== Rat liver proteins on a beef protein diet versus a casein diet for 90 days ==

Male Sprague-Dawley rats were fed semisynthetic diets for 90 days whose sole protein was either casein or isolated beef protein. Their livers were then compared by iTRAQ isobaric labelling. Sulfotransferase 1E1 inactivates estrogens and related steroids by sulfation, and haptoglobin is an acute-phase plasma protein made by the liver.

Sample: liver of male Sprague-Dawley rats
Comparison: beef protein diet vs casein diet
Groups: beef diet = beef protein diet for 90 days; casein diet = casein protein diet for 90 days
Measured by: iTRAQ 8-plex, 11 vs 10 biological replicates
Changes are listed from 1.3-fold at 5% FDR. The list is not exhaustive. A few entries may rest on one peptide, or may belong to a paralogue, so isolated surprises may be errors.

Of 1263 proteins tested, 1 was higher and 2 lower in “beef diet” than in “casein diet”.

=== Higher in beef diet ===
Gene name,Protein id,Fold change
Hp,P06866,1.8×

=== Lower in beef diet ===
Gene,Accession,Fold change
Sult1e1,P52844,7.5×
Urad,M0RCU5,3×

Only a handful of proteins pass the threshold. The estrogen sulfotransferase Sult1e1 and the uric acid-degrading enzyme Urad are lower on beef protein, and the acute-phase protein haptoglobin is higher.